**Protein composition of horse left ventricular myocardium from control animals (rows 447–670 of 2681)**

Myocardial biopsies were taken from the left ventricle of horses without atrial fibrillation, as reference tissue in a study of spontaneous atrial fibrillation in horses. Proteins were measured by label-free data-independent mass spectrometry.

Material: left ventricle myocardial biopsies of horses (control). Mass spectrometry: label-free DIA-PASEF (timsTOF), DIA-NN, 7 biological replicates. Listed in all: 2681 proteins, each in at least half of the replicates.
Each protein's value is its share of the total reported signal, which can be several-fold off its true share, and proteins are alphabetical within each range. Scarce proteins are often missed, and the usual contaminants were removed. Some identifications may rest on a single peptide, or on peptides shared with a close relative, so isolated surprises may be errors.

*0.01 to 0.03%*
symbol	name
A0A3Q2I4Y7	Uncharacterized protein
A0A5F5PJ00	Ig-like domain-containing protein
A0A5F5PSP3	Isoform of A0A9L0SDG9, Ig-like domain-containing protein
A0A9L0RWE3	Copper transport protein ATOX1
A0A9L0RZX4	Cytochrome c oxidase subunit 6B1
A0A9L0TB68	Glyceraldehyde-3-phosphate dehydrogenase
AARSD1	Alanyl-tRNA synthetase domain containing 1
ACAD10	Acyl-CoA dehydrogenase family member 10
ACADSB	Isoform of A0A9L0TG26, Acyl-CoA dehydrogenase short/branched chain
ACSS3	Isoform of A0A3Q2HZ72, propionate--CoA ligase
ACTBL2	Actin beta like 2
ACTR2	Actin related protein 2
ACTR3	Actin related protein 3
AHCY	Uncharacterized protein
ALAD	Aminolevulinate dehydratase
ALDH1A3	Isoform of A0A9L0SS01, Aldehyde dehydrogenase 1 family member A3
ALDH1L1	10-formyltetrahydrofolate dehydrogenase
ALDH5A1	Aldehyde dehydrogenase 5 family member A1
ANKRD2	Isoform of F6Y1S2, Ankyrin repeat domain 2
ANXA1	Annexin A1
ANXA4	Annexin
APRT	Adenine phosphoribosyltransferase
ARF1	ADP ribosylation factor 1
ARHGDIB	Rho GDP dissociation inhibitor beta
ARL3	ADP ribosylation factor like GTPase 3
ARPC2	Arp2/3 complex 34 kDa subunit
ART3	Isoform of A0A3Q2HBN1, NAD(P)(+)--arginine ADP-ribosyltransferase
ASRGL1	Isoaspartyl peptidase/L-asparaginase
ATP1A1	Sodium/potassium-transporting ATPase subunit alpha-1
ATP5MK	Isoform of A0A9L0SKE8, ATP synthase membrane subunit K, mitochondrial
BBOX1	gamma-butyrobetaine dioxygenase
BCAT2	Isoform of A0A9L0R403, Branched chain amino acid transaminase 2
BDH1	Isoform of A0A9L0RNB2, 3-hydroxybutyrate dehydrogenase 1
BLVRA	Isoform of A0A9L0T5K6, Biliverdin reductase A
C3	Complement C3
CACNA1S	Isoform of A0A9L0TDV1, Calcium voltage-gated channel subunit alpha1 S
CAMK2D	Isoform of A0A3Q2I0K4, calcium/calmodulin-dependent protein kinase
CAPN2	Isoform of F6PGW8, Calpain 2
CCT2	Isoform of F6TK05, T-complex protein 1 subunit beta
CFB	Complement C2
CLIC4	Isoform of F6QHY8, Chloride intracellular channel protein
CMBL	Carboxymethylenebutenolidase homolog
CNDP2	Carnosine dipeptidase 2
COL6A2	Collagen type VI alpha 2 chain
COMT	Catechol O-methyltransferase
COQ6	Ubiquinone biosynthesis monooxygenase COQ6, mitochondrial
COX7A2L	Cytochrome c oxidase subunit 7A2 like
CPT2	Carnitine palmitoyltransferase 2
CTH	Cystathionine gamma-lyase
CTSZ	Isoform of A0A9L0SA27, cathepsin X
CUTA	Isoform of A0A9L0RZQ3, CutA divalent cation tolerance homolog
CYP11A1	Cholesterol side-chain cleavage enzyme, mitochondrial
CZIB	Isoform of A0A5F5PET2, CXXC motif containing zinc binding protein
DAG1	Isoform of A0A9L0RPA3, Dystroglycan 1
DDO	D-aspartate oxidase
DHTKD1	Isoform of F6YFS5, Dehydrogenase E1 and transketolase domain containing 1
DIABLO	Direct IAP-binding protein with low pI
DLAT	Isoform of A0A9L0TBB9, Dihydrolipoamide S-acetyltransferase
DPH6	Isoform of A0A9L0SAG8, Diphthine--ammonia ligase
DYNLL2	Dynein light chain
ELOB	Elongin B
EML2	EMAP like 2
EPB41L3	Isoform of A0A5F5PL53, Erythrocyte membrane protein band 4.1 like 3
ETHE1	ETHE1 persulfide dioxygenase
FDX2	Isoform of A0A9L0RK06, Ferredoxin 2
FGB	Isoform of F6PH38, Fibrinogen beta chain
FKBP2	Isoform of F6SMA2, FKBP prolyl isomerase 2
FLNA	Filamin A
FN3KRP	protein-ribulosamine 3-kinase
GARS1	Isoform of F7CMB4, Glycyl-tRNA synthetase 1
GATD1	Isoform of A0A9L0TE85, Glutamine amidotransferase class 1 domain containing 1
GC	Vitamin D-binding protein
GDI2	Isoform of A0A9L0TG45, Rab GDP dissociation inhibitor
GLUL	Glutamate-ammonia ligase
GNB1	G protein subunit beta 1
GPT	alanine transaminase
GPX3	Isoform of A0A9L0SW24, Glutathione peroxidase
GRK2	Isoform of A0A9L0RS43, G protein-coupled receptor kinase
GSR	Glutathione reductase
GSTZ1	Isoform of A0A9L0SZQ9, maleylacetoacetate isomerase
HMGCL	Hydroxymethylglutaryl-CoA lyase, mitochondrial
HPRT1	Isoform of A0A9L0TFS7, Hypoxanthine phosphoribosyltransferase 1
HSDL2	Hydroxysteroid dehydrogenase like 2
HSPA4	Heat shock 70 kDa protein 4
IAH1	Isoamyl acetate hydrolyzing esterase 1 (putative)
IDH1	Isocitrate dehydrogenase (NADP(+)) 1
IMMT	Isoform of F6R6Y0, MICOS complex subunit MIC60
IMPA1	inositol-phosphate phosphatase
ITIH2	Inter-alpha-trypsin inhibitor heavy chain 2
KARS1	Lysine--tRNA ligase
KIF5B	Kinesin family member 5B
KNG1	Kininogen 1
KRIT1	Isoform of A0A9L0TUT2, KRIT1 ankyrin repeat containing
KRT1	Isoform of A0A5F5PRV9, Keratin, type II cytoskeletal 1
KRT10A	Isoform of F6WDW3, Keratin 10A
KYAT1	Kynurenine aminotransferase 1
LAMB2	Laminin subunit beta 2
LAMTOR3	Isoform of A0A9L0SBK5, Late endosomal/lysosomal adaptor, MAPK and MTOR activator 3
LOC100061787	Carbonyl reductase (NADPH)
LOC100067589	N-acetyllactosaminide alpha-1,3-galactosyltransferase
LOC100069985	UPAR/Ly6 domain-containing protein
LOC100630549	Cytochrome c oxidase subunit 7C, mitochondrial
LOC102150337	Inactive serine/threonine-protein kinase TEX14-like
LOC111767785	NADH dehydrogenase [ubiquinone] 1 alpha subcomplex subunit 2
LOC111772206	UV excision repair protein RAD23
LPP	LIM domain containing preferred translocation partner in lipoma
LUM	Lumican
LYRM4	Uncharacterized protein
MAPK1	Mitogen-activated protein kinase 1
MAPT	Microtubule-associated protein
MCCC2	Isoform of A0A9L0TPF2, methylcrotonoyl-CoA carboxylase
MECR	Mitochondrial trans-2-enoyl-CoA reductase
MEMO1	Protein MEMO1
MFAP2	Isoform of A0A9L0T4M4, Microfibril associated protein 2
MLIP	Isoform of F7DV91, Muscular LMNA interacting protein
MMUT	Isoform of A0A9L0RBA1, Methylmalonyl-CoA mutase, mitochondrial
MPST	Isoform of A0A9L0RW88, Sulfurtransferase
MT-CO1	Cytochrome c oxidase subunit 1
MXRA5	Isoform of F6PJV0, Matrix remodeling associated 5
MYL6	Isoform of A0A3Q2LC54, Myosin light chain 6
MYL9	Myosin light chain 9
NACA	Isoform of F7DRP9, Uncharacterized protein
NAP1L4	Isoform of F6TPP7, Nucleosome assembly protein 1 like 4
NCKAP5	Isoform of A0A3Q2H0G9, NCK associated protein 5
NDUFB5	NADH dehydrogenase [ubiquinone] 1 beta subcomplex subunit 5, mitochondrial
NDUFB9	NADH dehydrogenase [ubiquinone] 1 beta subcomplex subunit 9
NDUFS4	Isoform of A0A9L0RV07, NADH:ubiquinone oxidoreductase subunit S4
NDUFS5	NADH:ubiquinone oxidoreductase subunit S5
NDUFS8	NADH:ubiquinone oxidoreductase core subunit S8
NFS1	NFS1 cysteine desulfurase
NIT2	Isoform of A0A9L0TJV1, Nitrilase family member 2
NME1	Isoform of A0A9L0RRS1, Nucleoside diphosphate kinase
NT5DC1	Isoform of A0A9L0SP37, 5'-nucleotidase domain containing 1
NUDT3	Nudix hydrolase 3
NUDT9	Nudix hydrolase 9
NUTF2	Nuclear transport factor 2
OGDHL	Isoform of A0A3Q2H7S8, oxoglutarate dehydrogenase (succinyl-transferring)
PAFAH1B1	Platelet-activating factor acetylhydrolase IB subunit alpha
PAICS	Isoform of A0A9L0S927, Uncharacterized protein
PCBD1	Isoform of A0A9L0SNJ1, Pterin-4 alpha-carbinolamine dehydratase 1
PCP4L1	Purkinje cell protein 4 like 1
PDAP1	Isoform of A0A9L0RZI6, PDGFA associated protein 1
PDCD5	Programmed cell death 5
PDE12	Phosphodiesterase 12
PDPR	Isoform of F6YND8, Pyruvate dehydrogenase phosphatase regulatory subunit
PEA15	Isoform of A0A9L0RI25, Proliferation and apoptosis adaptor protein 15
PEPD	Isoform of A0A9L0RR29, Peptidase D
PFAS	Isoform of F7DW21, Phosphoribosylformylglycinamidine synthase
PGM3	Isoform of A0A9L0T763, Phosphoglucomutase 3
PGM5	Isoform of F7DQ57, Phosphoglucomutase 5
PHOSPHO1	Isoform of F6XQJ9, Phosphoethanolamine/phosphocholine phosphatase 1
PI4KA	UBC core domain-containing protein
PMPCA	Peptidase, mitochondrial processing subunit alpha
PMPCB	Isoform of A0A9L0T7Z8, Peptidase, mitochondrial processing subunit beta
PPA1	Isoform of A0A9L0SM53, inorganic diphosphatase
PPIF	Peptidylprolyl isomerase F
PPP1CB	Serine/threonine-protein phosphatase
PPP1R2	Isoform of F6QJ86, Uncharacterized protein
PPP2CB	Protein phosphatase 2 catalytic subunit beta
PPP2R1A	Isoform of A0A9L0RXT9, Protein phosphatase 2 scaffold subunit Aalpha
PRKAB2	Isoform of F6UUV8, Protein kinase AMP-activated non-catalytic subunit beta 2
PRKACA	cAMP-dependent protein kinase
PRKACB	cAMP-dependent protein kinase
PRKAR1A	Protein kinase cAMP-dependent type I regulatory subunit alpha
PRKAR2A	Protein kinase cAMP-dependent type II regulatory subunit alpha
PRKCSH	Isoform of F6WTL6, Glucosidase 2 subunit beta
PSMA5	Isoform of A0A9L0T4F1, Proteasome 20S subunit alpha 5
PSMA6	Isoform of A0A9L0SBR0, Proteasome subunit alpha type
PSMA7	Isoform of A0A9L0RD41, Proteasome 20S subunit alpha 7
PSMB1	Proteasome 20S subunit beta 1
PSMB2	Isoform of A0A9L0SFA2, Proteasome subunit beta
PSMB4	Proteasome subunit beta
PSMB5	Proteasome subunit beta
PSMC4	Isoform of A0A3Q2HMJ0, Proteasome 26S subunit, ATPase 4
PSMD2	26S proteasome non-ATPase regulatory subunit 2
PSPH	Isoform of A0A9L0RMD7, Phosphoserine phosphatase
PTGR2	Prostaglandin reductase 2
QDPR	Isoform of A0A9L0RPX9, Quinoid dihydropteridine reductase
RAB11A	Isoform of A0A9L0RXS7, RAB11A, member RAS onco family
RAB6A	Isoform of A0A5F5PKC9, RAB6A, member RAS onco family
RACK1	Small ribosomal subunit protein RACK1
RPLP2	Large ribosomal subunit protein P2
RTN4	Isoform of F6VFB4, Reticulon
S100A1	Isoform of F6UNB9, Uncharacterized protein
S100A8	Uncharacterized protein
SAR1B	Secretion associated Ras related GTPase 1B
SDHC	Isoform of F7D5F3, Succinate dehydrogenase cytochrome b560 subunit, mitochondrial
SEPTIN7	Septin 7
SEPTIN9	Isoform of A0A3Q2I0C5, Septin 9
SERPINB1	Leukocyte elastase inhibitor
SERPINF2	Isoform of A0A9L0TER8, Serpin family F member 2
SH3BGR	Isoform of A0A9L0SX28, SH3 domain binding glutamate rich protein
SH3KBP1	SH3 domain containing kinase binding protein 1
SHMT2	Serine hydroxymethyltransferase 2
SLC25A11	Isoform of A0A9L0RFG6, Solute carrier family 25 member 11
SLC25A6	ADP/ATP translocase
SMPX	Isoform of F6ZZL2, Small muscle protein X-linked
SORBS1	Sorbin and SH3 domain containing 1
SPRYD4	SPRY domain containing 4
SPTAN1	Spectrin alpha, non-erythrocytic 1
SPTBN1	Isoform of F6UM00, Spectrin beta chain
ST13	ST13 Hsp70 interacting protein
STIP1	Stress induced phosphoprotein 1
STRAP	Serine/threonine kinase receptor associated protein
TAGLN	Transgelin
TAGLN2	Transgelin
THY1	Thy-1 cell surface antigen
TIMM10	Mitochondrial import inner membrane translocase subunit
TOPORS	Isoform of A0A9L0T1U5, TOP1 binding arginine/serine rich protein, E3 ubiquitin ligase
TRMO	tRNA methyltransferase O
TST	Sulfurtransferase
TUBA1A	Isoform of A0A5F5PZX6, Tubulin alpha chain
TXN2	Thioredoxin 2
TXNDC12	Thioredoxin domain containing 12
TXNRD1	Isoform of A0A9L0S254, thioredoxin-disulfide reductase
TYMP	Thymidine phosphorylase
UCHL3	Isoform of A0A9L0S5E2, Uncharacterized protein
VCL	Isoform of A0A9L0RX02, Vinculin
VDAC3	Voltage dependent anion channel 3
WBP2	WW domain binding protein 2
WDR44	Isoform of F6RVA2, WD repeat domain 44
XPNPEP1	Isoform of F6VSD4, X-prolyl aminopeptidase 1
YWHAG	Isoform of A0A9L0TDW3, Tyrosine 3-monooxygenase/tryptophan 5-monooxygenase activation protein gamma
ZPR1	Isoform of F7AQ99, ZPR1 zinc finger